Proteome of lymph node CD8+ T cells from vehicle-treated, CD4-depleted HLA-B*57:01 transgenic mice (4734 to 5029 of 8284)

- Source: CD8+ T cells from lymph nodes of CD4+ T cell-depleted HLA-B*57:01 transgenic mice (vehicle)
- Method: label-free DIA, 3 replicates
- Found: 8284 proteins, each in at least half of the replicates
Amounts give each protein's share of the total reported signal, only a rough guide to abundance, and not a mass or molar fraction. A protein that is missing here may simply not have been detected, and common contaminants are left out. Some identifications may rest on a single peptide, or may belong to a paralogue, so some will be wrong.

Gene,Protein id,Description,Amount (ppm),Seen in
Znf592,Q8BHZ4,Zinc finger protein 592,8,3/3
Mms22l,B1AUR6,Protein MMS22-like,8,3/3
Coq8b,Q566J8,"Atypical kinase COQ8B, mitochondrial",8,3/3
Mcrip1,Q3UGS4,Mapk-regulated corepressor-interacting protein 1,8,3/3
Q8VCE4,Q8VCE4,Uncharacterized protein C9orf40 homolog,8,3/3
Psma8,Q9CWH6,Proteasome subunit alpha type-8,8,3/3
Deaf1,Q9Z1T5,Deformed epidermal autoregulatory factor 1 homolog,8,3/3
Map3k4,O08648,Mitogen-activated protein kinase kinase kinase 4,8,3/3
N4bp2l2,Q8JZS6,NEDD4-binding protein 2-like 2,8,3/3
Mbtd1,Q6P5G3,MBT domain-containing protein 1,8,3/3
Mbp,P04370,Myelin basic protein,8,3/3
Slc25a35,Q5SWT3,Solute carrier family 25 member 35,8,3/3
Man1b1,A2AJ15,"Endoplasmic reticulum mannosyl-oligosaccharide 1,2-alpha-mannosidase",8,3/3
Dpy19l1,A6X919,Protein C-mannosyl-transferase DPY19L1,8,3/3
Jmjd6,Q9ERI5,Bifunctional arginine demethylase and lysyl-hydroxylase JMJD6,7.9,3/3
Ipo13,Q8K0C1,Importin-13,7.9,3/3
Pdhx,Q8BKZ9,"Pyruvate dehydrogenase protein X component, mitochondrial",7.9,3/3
F8a1,Q00558,40-kDa huntingtin-associated protein,7.9,3/3
Kmt2e,Q3UG20,Inactive histone-lysine N-methyltransferase 2E,7.9,3/3
Fkbp11,Q9D1M7,Peptidyl-prolyl cis-trans isomerase FKBP11,7.9,3/3
Gla,P51569,Alpha-galactosidase A,7.9,3/3
Itgb1bp1,O35671,Integrin beta-1-binding protein 1,7.9,3/3
Tsc1,Q9EP53,Hamartin,7.9,3/3
Klf13,Q9JJZ6,Krueppel-like factor 13,7.9,3/3
Uimc1,Q5U5Q9,BRCA1-A complex subunit RAP80,7.9,3/3
Gga3,Q8BMI3,ADP-ribosylation factor-binding protein GGA3,7.8,3/3
Cep120,Q7TSG1,Centrosomal protein of 120 kDa,7.8,3/3
Fbxl6,Q9QXW0,F-box/LRR-repeat protein 6,7.8,3/3
Kgd4,Q9CQX8,Alpha-ketoglutarate dehydrogenase component 4,7.8,3/3
Tmem260,Q8BMD6,Protein O-mannosyl-transferase TMEM260,7.8,3/3
Taok2,Q6ZQ29,Serine/threonine-protein kinase TAO2,7.8,3/3
Psme4,Q5SSW2,Proteasome activator complex subunit 4,7.8,3/3
Trim26,Q99PN3,Tripartite motif-containing protein 26,7.8,3/3
Klhl6,Q6V595,Kelch-like protein 6,7.8,3/3
Chmp3,Q9CQ10,Charged multivesicular body protein 3,7.8,3/3
Tmem63a,Q91YT8,Mechanosensitive cation channel TMEM63A,7.8,3/3
Kynu,Q9CXF0,Kynureninase,7.8,3/3
Hs1bp3,Q3TC93,HCLS1-binding protein 3,7.8,3/3
Btg1,P62325,Protein BTG1,7.8,3/3
Tab1,Q8CF89,TGF-beta-activated kinase 1 and MAP3K7-binding protein 1,7.8,3/3
Elmod2,Q8BGF6,ELMO domain-containing protein 2,7.8,3/3
Tnrc6c,Q3UHC0,Trinucleotide repeat-containing gene 6C protein,7.8,3/3
Akap10,O88845,"A-kinase anchor protein 10, mitochondrial",7.8,3/3
Pdlim7,Q3TJD7,PDZ and LIM domain protein 7,7.8,3/3
Smim12,Q78RX3,Small integral membrane protein 12,7.8,3/3
Cib1,Q9Z0F4,Calcium and integrin-binding protein 1,7.8,3/3
Maf1,Q9D0U6,Repressor of RNA polymerase III transcription MAF1 homolog,7.8,3/3
Serpina3k,P07759,Serine protease inhibitor A3K,7.8,3/3
Slc1a5,P51912,Neutral amino acid transporter B(0),7.8,3/3
Emsy,Q8BMB0,BRCA2-interacting transcriptional repressor EMSY,7.7,3/3
Plekhg2,Q6KAU7,Pleckstrin homology domain-containing family G member 2,7.7,3/3
Lmo4,P61969,LIM domain transcription factor LMO4,7.7,3/3
Hdac10,Q6P3E7,Polyamine deacetylase HDAC10,7.7,3/3
Msl3,Q9WVG9,MSL complex subunit 3,7.7,3/3
Prr14,Q7TPN9,Proline-rich protein 14,7.7,3/3
Thnsl1,Q8BH55,Threonine synthase-like 1,7.7,3/3
Hells,Q60848,Lymphocyte-specific helicase,7.7,3/3
Atl2,Q6PA06,Atlastin-2,7.7,3/3
Brap,Q99MP8,BRCA1-associated protein,7.7,3/3
Hivep2,Q3UHF7,Transcription factor HIVEP2,7.7,3/3
Cd86,P42082,T-lymphocyte activation antigen CD86,7.7,3/3
Phaf1,Q922R1,Phagosome assembly factor 1,7.7,3/3
Ttc7a,Q8BGB2,Tetratricopeptide repeat protein 7A,7.7,3/3
Khnyn,Q80U38,Protein KHNYN,7.7,3/3
Lsm6,P62313,U6 snRNA-associated Sm-like protein LSm6,7.7,3/3
Vps25,Q9CQ80,Vacuolar protein-sorting-associated protein 25,7.7,3/3
Samd9l,Q69Z37,Sterile alpha motif domain-containing protein 9-like,7.7,3/3
Pxn,Q8VI36,Paxillin,7.7,3/3
Ccdc137,Q8R0K4,Coiled-coil domain-containing protein 137,7.6,3/3
Cacul1,Q8R0X2,CDK2-associated and cullin domain-containing protein 1,7.6,3/3
Ndufab1,Q9CR21,"Acyl carrier protein, mitochondrial",7.6,3/3
Strbp,Q91WM1,Spermatid perinuclear RNA-binding protein,7.6,3/3
Gstcd,Q5RL51,Glutathione S-transferase C-terminal domain-containing protein,7.6,3/3
Fbxo7,Q3U7U3,F-box only protein 7,7.6,3/3
Ikzf5,Q8BU00,Zinc finger protein Pegasus,7.6,3/3
Mrps6,P58064,Small ribosomal subunit protein bS6m,7.6,3/3
Cd72,P21855,B-cell differentiation antigen CD72,7.6,3/3
Rgs19,Q9CX84,Regulator of G-protein signaling 19,7.6,3/3
Med22,Q62276,Mediator of RNA polymerase II transcription subunit 22,7.6,3/3
Mzt1,Q8BUR9,Mitotic-spindle organizing protein 1,7.6,3/3
Rb1cc1,Q9ESK9,RB1-inducible coiled-coil protein 1,7.6,3/3
Taf11,Q99JX1,Transcription initiation factor TFIID subunit 11,7.6,3/3
Dynlt3,P56387,Dynein light chain Tctex-type 3,7.6,3/3
Paox,Q8C0L6,Peroxisomal N(1)-acetyl-spermine/spermidine oxidase,7.6,3/3
Arfgap3,Q9D8S3,ADP-ribosylation factor GTPase-activating protein 3,7.6,3/3
Orc2,Q60862,Origin recognition complex subunit 2,7.6,3/3
Bcas3,Q8CCN5,BCAS3 microtubule associated cell migration factor,7.6,3/3
Mrpl33,Q9CQP0,Large ribosomal subunit protein bL33m,7.6,3/3
Baiap2,Q8BKX1,BAR/IMD domain-containing adapter protein 2,7.6,3/3
Vwa3a,Q3UVV9,von Willebrand factor A domain-containing protein 3A,7.5,3/3
Ankrd52,Q8BTI7,Serine/threonine-protein phosphatase 6 regulatory ankyrin repeat subunit C,7.5,3/3
Aass,Q99K67,"Alpha-aminoadipic semialdehyde synthase, mitochondrial",7.5,2/3
Ppm1d,Q9QZ67,Protein phosphatase 1D,7.5,3/3
Alkbh4,Q9D8F1,Alpha-ketoglutarate-dependent dioxygenase alkB homolog 4,7.5,3/3
Necap1,Q9CR95,Adaptin ear-binding coat-associated protein 1,7.5,3/3
Tmem41a,Q9D8U2,Transmembrane protein 41A,7.5,3/3
Abcd4,O89016,Lysosomal cobalamin transporter ABCD4,7.5,3/3
Calhm6,Q8C9E8,Calcium homeostasis modulator protein 6,7.5,3/3
Borcs8,Q9D6Y4,BLOC-1-related complex subunit 8,7.5,3/3
Nsrp1,Q5NCR9,Nuclear speckle splicing regulatory protein 1,7.5,3/3
Rdh13,Q8CEE7,Retinol dehydrogenase 13,7.5,3/3
Ulk3,Q3U3Q1,Serine/threonine-protein kinase ULK3,7.5,3/3
Plekha1,Q8BUL6,Pleckstrin homology domain-containing family A member 1,7.5,3/3
Usb1,Q91W78,U6 snRNA phosphodiesterase 1,7.5,3/3
Mplkip,Q9D011,M-phase-specific PLK1-interacting protein,7.5,3/3
Q922M7,Q922M7,Ashwin,7.5,3/3
Chsy1,Q6ZQ11,Chondroitin sulfate synthase 1,7.5,3/3
Fam120c,Q8C3F2,Constitutive coactivator of PPAR-gamma-like protein 2,7.5,3/3
Ube3c,Q80U95,Ubiquitin-protein ligase E3C,7.5,3/3
Stk11ip,Q3TAA7,Serine/threonine-protein kinase 11-interacting protein,7.5,3/3
Fam91a1,Q3UVG3,Protein FAM91A1,7.5,3/3
Ppp2r2d,Q925E7,Serine/threonine-protein phosphatase 2A 55 kDa regulatory subunit B delta isoform,7.5,3/3
Prr12,E9PYL2,Proline-rich protein 12,7.5,3/3
Lax1,Q8BHB3,Lymphocyte transmembrane adapter 1,7.5,3/3
Rmc1,Q8VC42,Regulator of MON1-CCZ1 complex,7.5,3/3
Mtrfr,Q80VP5,Mitochondrial translation release factor in rescue,7.5,3/3
Lonp2,Q9DBN5,"Lon protease homolog 2, peroxisomal",7.4,3/3
Tgfbr2,Q62312,TGF-beta receptor type-2,7.4,3/3
Rrm2b,Q6PEE3,Ribonucleoside-diphosphate reductase subunit M2 B,7.4,3/3
Xylt1,Q811B1,Xylosyltransferase 1,7.4,3/3
Oxct2b/Oxct2a,Q9ESL0,"Succinyl-CoA:3-ketoacid coenzyme A transferase 2B, mitochondrial",7.4,3/3
Fahd2a,Q3TC72,"Oxaloacetate tautomerase Fahd2a, mitochondrial",7.4,3/3
Vps51,Q3UVL4,Vacuolar protein sorting-associated protein 51 homolog,7.4,3/3
H1-0,P10922,Histone H1.0,7.4,3/3
Hinfp,Q8K1K9,Histone H4 transcription factor,7.4,3/3
Tlk2,O55047,Serine/threonine-protein kinase tousled-like 2,7.4,3/3
Kmt5c,Q6Q783,Histone-lysine N-methyltransferase KMT5C,7.4,3/3
Hlcs,Q920N2,Biotin--protein ligase,7.4,3/3
Usp16,Q99LG0,Ubiquitin carboxyl-terminal hydrolase 16,7.4,3/3
Macroh2a2,Q8CCK0,Core histone macro-H2A.2,7.4,3/3
Haus3,Q8QZX2,HAUS augmin-like complex subunit 3,7.4,3/3
Pcmtd2,Q8BHD8,Protein-L-isoaspartate O-methyltransferase domain-containing protein 2,7.4,3/3
Glipr1,Q9CWG1,Glioma pathogenesis-related protein 1,7.4,3/3
Aldh5a1,Q8BWF0,"Succinate-semialdehyde dehydrogenase, mitochondrial",7.4,3/3
Klc3,Q91W40,Kinesin light chain 3,7.4,3/3
Ptcd1,Q8C2E4,"Pentatricopeptide repeat-containing protein 1, mitochondrial",7.4,3/3
Dmxl1,Q6PNC0,DmX-like protein 1,7.4,3/3
Uap1,Q91YN5,UDP-N-acetylhexosamine pyrophosphorylase,7.4,3/3
Yaf2,Q99LW6,YY1-associated factor 2,7.4,3/3
Caap1,Q8VDY9,Caspase activity and apoptosis inhibitor 1,7.4,3/3
Ggact,Q923B0,Gamma-glutamylaminecyclotransferase,7.4,3/3
Kmo,Q91WN4,Kynurenine 3-monooxygenase,7.3,3/3
Stx2,Q00262,Syntaxin-2,7.3,3/3
Hdac5,Q9Z2V6,Histone deacetylase 5,7.3,3/3
Vps45,P97390,Vacuolar protein sorting-associated protein 45,7.3,3/3
Csnk1g3,Q8C4X2,Casein kinase I isoform gamma-3,7.3,3/3
Egln1,Q91YE3,Egl nine homolog 1,7.3,3/3
Gtf3c6,Q9D8P7,General transcription factor 3C polypeptide 6,7.3,3/3
Rlim,Q9WTV7,E3 ubiquitin-protein ligase RLIM,7.3,3/3
Leng1,Q9DB98,Leukocyte receptor cluster member 1 homolog,7.3,3/3
Fgg,Q8VCM7,Fibrinogen gamma chain,7.3,3/3
Usp34,Q6ZQ93,Ubiquitin carboxyl-terminal hydrolase 34,7.3,3/3
Slc7a2/Slc7a1,P18581,Cationic amino acid transporter 2,7.3,3/3
Rnf181,Q9CY62,E3 ubiquitin-protein ligase RNF181,7.3,3/3
Trex1,Q91XB0,Three-prime repair exonuclease 1,7.3,3/3
Abcb8,Q9CXJ4,Mitochondrial potassium channel ATP-binding subunit,7.3,3/3
Ralgapb,Q8BQZ4,Ral GTPase-activating protein subunit beta,7.3,3/3
Gstz1,Q9WVL0,Maleylacetoacetate isomerase,7.3,3/3
Llgl1,Q80Y17,Lethal(2) giant larvae protein homolog 1,7.3,3/3
Gnptg,Q6S5C2,N-acetylglucosamine-1-phosphotransferase subunit gamma,7.3,3/3
Foxo3,Q9WVH4,Forkhead box protein O3,7.3,3/3
Trnau1ap,Q80VC6,tRNA selenocysteine 1-associated protein 1,7.3,3/3
Golph3l,Q8R088,Golgi phosphoprotein 3-like,7.3,3/3
Arln,Q99M08,Sarcoplasmic/endoplasmic reticulum calcium ATPase regulator ARLN,7.3,3/3
Il27ra,O70394,Interleukin-27 receptor subunit alpha,7.3,3/3
Slc38a10,Q5I012,Solute carrier family 38 member 10,7.3,3/3
Wdr45,Q91VM3,WD repeat domain phosphoinositide-interacting protein 4,7.3,3/3
Arhgap5,P97393,Rho GTPase-activating protein 5,7.2,3/3
Agpat5,Q9D1E8,1-acyl-sn-glycerol-3-phosphate acyltransferase epsilon,7.2,3/3
Tmem209,Q8BRG8,Transmembrane protein 209,7.2,3/3
Hpx,Q91X72,Hemopexin,7.2,3/3
Gosr2,O35166,Golgi SNAP receptor complex member 2,7.2,3/3
Otud6b,Q8K2H2,Deubiquitinase OTUD6B,7.2,3/3
Pisd,Q8BSF4,"Phosphatidylserine decarboxylase proenzyme, mitochondrial",7.2,3/3
Anks1a,P59672,Ankyrin repeat and SAM domain-containing protein 1A,7.2,3/3
D17h6s53e,Q9Z1R4,Uncharacterized protein C6orf47 homolog,7.2,3/3
Nkiras2,Q9CR56,NF-kappa-B inhibitor-interacting Ras-like protein 2,7.2,3/3
Cd55,Q61475,"Complement decay-accelerating factor, GPI-anchored",7.2,3/3
Galns,Q571E4,N-acetylgalactosamine-6-sulfatase,7.2,3/3
Slc29a1,Q9JIM1,Equilibrative nucleoside transporter 1,7.2,3/3
Zc3h12d,Q8BIY3,Probable ribonuclease ZC3H12D,7.2,3/3
Ube2d3,P61079,Ubiquitin-conjugating enzyme E2 D3,7.2,3/3
Crtc3,Q91X84,CREB-regulated transcription coactivator 3,7.2,3/3
Snx15,Q91WE1,Sorting nexin-15,7.2,3/3
Traf1,P39428,TNF receptor-associated factor 1,7.2,3/3
Phka2,Q8BWJ3,"Phosphorylase b kinase regulatory subunit alpha, liver isoform",7.1,3/3
Dis3l,Q8C0S1,DIS3-like exonuclease 1,7.1,3/3
Lsm11,Q8BUV6,U7 snRNA-associated Sm-like protein LSm11,7.1,3/3
P01881,P01881,Ig delta chain C region secreted form,7.1,3/3
Q8BGC1,Q8BGC1,UPF0489 protein C5orf22 homolog,7.1,3/3
Hps3,Q91VB4,BLOC-2 complex member HPS3,7.1,3/3
Cog1,Q9Z160,Conserved oligomeric Golgi complex subunit 1,7.1,3/3
Rilpl2,Q99LE1,RILP-like protein 2,7.1,3/3
Idnk,Q8R0J8,Probable gluconokinase,7.1,3/3
Apoe,P08226,Apolipoprotein E,7.1,3/3
Ranbp10,Q6VN19,Ran-binding protein 10,7.1,3/3
Rps28,P62858,Small ribosomal subunit protein eS28,7.1,3/3
Uros,P51163,Uroporphyrinogen-III synthase,7.1,3/3
Rpap2,Q8VC34,Putative RNA polymerase II subunit B1 CTD phosphatase Rpap2,7.1,3/3
Msl2,Q69ZF8,E3 ubiquitin-protein ligase MSL2,7.1,3/3
Snupn,Q80W37,Snurportin-1,7.1,3/3
Dapk3,O54784,Death-associated protein kinase 3,7.1,3/3
Ung,P97931,Uracil-DNA glycosylase,7.1,3/3
Man1a2,P39098,"Mannosyl-oligosaccharide 1,2-alpha-mannosidase IB",7.1,3/3
Dnaaf10,Q8BGF3,Dynein axonemal assembly factor 10,7.1,3/3
Gpat4,Q8K2C8,Glycerol-3-phosphate acyltransferase 4,7.1,3/3
Taf7,Q9R1C0,Transcription initiation factor TFIID subunit 7,7.1,3/3
Prim1,P20664,DNA primase small subunit,7.1,3/3
Pecam1,Q08481,Platelet endothelial cell adhesion molecule,7.1,3/3
Ubn2,Q80WC1,Ubinuclein-2,7.1,3/3
Wwox,Q91WL8,WW domain-containing oxidoreductase,7.1,3/3
Apoa1,Q00623,Apolipoprotein A-I,7.1,3/3
Ccp110,Q7TSH4,Centriolar coiled-coil protein of 110 kDa,7.1,3/3
Lysmd2,Q9D7V2,LysM and putative peptidoglycan-binding domain-containing protein 2,7.1,3/3
Wdr90,Q6ZPG2,WD repeat-containing protein 90,7.1,3/3
Sumf2,Q8BPG6,Inactive C-alpha-formylglycine-generating enzyme 2,7.1,3/3
Mgat1,P27808,"Alpha-1,3-mannosyl-glycoprotein 2-beta-N-acetylglucosaminyltransferase",7,3/3
Pdcd7,Q9WTY1,Programmed cell death protein 7,7,3/3
Slain1,Q68FF7,SLAIN motif-containing protein 1,7,3/3
Exoc6,Q8R313,Exocyst complex component 6,7,3/3
Parp4,E9PYK3,Protein mono-ADP-ribosyltransferase PARP4,7,3/3
Prpf18,Q8BM39,Pre-mRNA-splicing factor 18,7,3/3
Ccr6,O54689,C-C chemokine receptor type 6,7,3/3
Nmnat3,Q99JR6,Nicotinamide/nicotinic acid mononucleotide adenylyltransferase 3,7,3/3
Usp38,Q8BW70,Ubiquitin carboxyl-terminal hydrolase 38,7,3/3
Sipa1l1,Q8C0T5,Signal-induced proliferation-associated 1-like protein 1,7,3/3
Mettl9,Q9EPL4,Protein-L-histidine N-pros-methyltransferase,7,3/3
Alg8,Q6P8H8,"Dolichyl pyrophosphate Glc1Man9GlcNAc2 alpha-1,3-glucosyltransferase",7,3/3
Slfn8,B1ARD8,Schlafen family member 8,7,3/3
Adam17,Q9Z0F8,Disintegrin and metalloproteinase domain-containing protein 17,7,3/3
Eomes,O54839,Eomesodermin homolog,7,3/3
Prkar2b,P31324,cAMP-dependent protein kinase type II-beta regulatory subunit,7,3/3
Tmem68,Q9D850,DGAT1/2-independent enzyme synthesizing storage lipids,7,3/3
Mfsd1,Q9DC37,Lysosomal dipeptide transporter MFSD1,7,3/3
Aff3,P51827,AF4/FMR2 family member 3,7,3/3
Xrcc4,Q924T3,DNA repair protein XRCC4,7,3/3
Uri1,Q3TLD5,Unconventional prefoldin RPB5 interactor,7,3/3
Polr3k,Q9CQZ7,DNA-directed RNA polymerase III subunit RPC10,7,3/3
Elf4,Q9Z2U4,ETS-related transcription factor Elf-4,7,3/3
Rpp21,Q8R040,Ribonuclease P protein subunit p21,7,3/3
Aebp2,Q9Z248,Zinc finger protein AEBP2,7,3/3
Slbp,P97440,Histone RNA hairpin-binding protein,6.9,3/3
Clcn7,O70496,H(+)/Cl(-) exchange transporter 7,6.9,3/3
Tubgcp6,G5E8P0,Gamma-tubulin complex component 6,6.9,3/3
Serf2,P84102,Small EDRK-rich factor 2,6.9,3/3
Slc33a1,Q99J27,Acetyl-coenzyme A transporter 1,6.9,3/3
Nrde2,Q80XC6,Nuclear exosome regulator NRDE2,6.9,3/3
Usp11,Q99K46,Ubiquitin carboxyl-terminal hydrolase 11,6.9,3/3
Dus2,Q9D7B1,tRNA-dihydrouridine(20) synthase [NAD(P)+]-like,6.9,3/3
Bloc1s5,Q8R015,Biogenesis of lysosome-related organelles complex 1 subunit 5,6.9,3/3
Tfb1m,Q8JZM0,"Dimethyladenosine transferase 1, mitochondrial",6.9,3/3
Med13,Q5SWW4,Mediator of RNA polymerase II transcription subunit 13,6.9,3/3
Uvssa,Q9D479,UV-stimulated scaffold protein A,6.9,3/3
Ncapd3,Q6ZQK0,Condensin-2 complex subunit D3,6.9,3/3
Pip4p1,Q3TWL2,"Type 1 phosphatidylinositol 4,5-bisphosphate 4-phosphatase",6.9,3/3
Cep162,Q6ZQ06,Centrosomal protein of 162 kDa,6.9,3/3
Meak7,Q8K0P3,MTOR-associated protein MEAK7,6.9,3/3
Tfeb,Q9R210,Transcription factor EB,6.9,3/3
Helz,Q6DFV5,Probable helicase with zinc finger domain,6.9,3/3
Atxn1l,P0C7T6,Ataxin-1-like,6.9,3/3
Ezh2,Q61188,Histone-lysine N-methyltransferase EZH2,6.9,3/3
Exoc6b,A6H5Z3,Exocyst complex component 6B,6.9,3/3
Supt7l,Q9CZV5,STAGA complex 65 subunit gamma,6.8,3/3
Zgrf1,Q0VGT4,5'-3' DNA helicase ZGRF1,6.8,3/3
Adck1,Q9D0L4,AarF domain-containing protein kinase 1,6.8,3/3
Fam3a,Q9D8T0,Protein FAM3A,6.8,3/3
Stim2,P83093,Stromal interaction molecule 2,6.8,3/3
Pex1,Q5BL07,Peroxisomal ATPase PEX1,6.8,3/3
Tbc1d23,Q8K0F1,TBC1 domain family member 23,6.8,3/3
Trim30a,P15533,Tripartite motif-containing protein 30A,6.8,3/3
Smug1,Q6P5C5,Single-strand selective monofunctional uracil DNA glycosylase,6.8,3/3
Dusp12,Q9D0T2,Dual specificity protein phosphatase 12,6.8,3/3
Eral1,Q9CZU4,"GTPase Era, mitochondrial",6.8,3/3
Il4r,P16382,Interleukin-4 receptor subunit alpha,6.8,3/3
Lrrc41,Q8K1C9,Leucine-rich repeat-containing protein 41,6.8,3/3
Stam2,O88811,Signal transducing adapter molecule 2,6.8,3/3
Pelo,Q80X73,Protein pelota homolog,6.8,3/3
Rpl35,Q6ZWV7,Large ribosomal subunit protein uL29,6.8,3/3
Antxr2,Q6DFX2,Anthrax toxin receptor 2,6.8,3/3
Abl1,P00520,Tyrosine-protein kinase ABL1,6.8,3/3
Ankrd10,Q99LW0,Ankyrin repeat domain-containing protein 10,6.8,3/3
Fibp,Q9JI19,Acidic fibroblast growth factor intracellular-binding protein,6.8,3/3
Katnb1,Q8BG40,Katanin p80 WD40 repeat-containing subunit B1,6.8,3/3
Adat3,Q6PAT0,Probable inactive tRNA-specific adenosine deaminase-like protein 3,6.8,3/3
Tm7sf2,Q71KT5,Delta(14)-sterol reductase TM7SF2,6.8,2/3
Shkbp1,Q6P7W2,SH3KBP1-binding protein 1,6.8,3/3
Ctnna1,P26231,Catenin alpha-1,6.8,3/3
Zdhhc4,Q9D6H5,Palmitoyltransferase ZDHHC4,6.8,3/3
Krit1,Q6S5J6,Krev interaction trapped protein 1,6.8,3/3
Egr4,Q9WUF2,Early growth response protein 4,6.7,3/3
Coq5,Q9CXI0,"2-methoxy-6-polyprenyl-1,4-benzoquinol methylase, mitochondrial",6.7,3/3
Nhlrc3,Q8CCH2,NHL repeat-containing protein 3,6.7,3/3
Tyw1,Q8BJM7,S-adenosyl-L-methionine-dependent tRNA 4-demethylwyosine synthase TYW1,6.7,3/3
Nars2,Q8BGV0,Asparaginyl-tRNA synthetase,6.7,3/3
Tspyl1,O88852,Testis-specific Y-encoded-like protein 1,6.7,3/3
Bnip3l,Q9Z2F7,BCL2/adenovirus E1B 19 kDa protein-interacting protein 3-like,6.7,3/3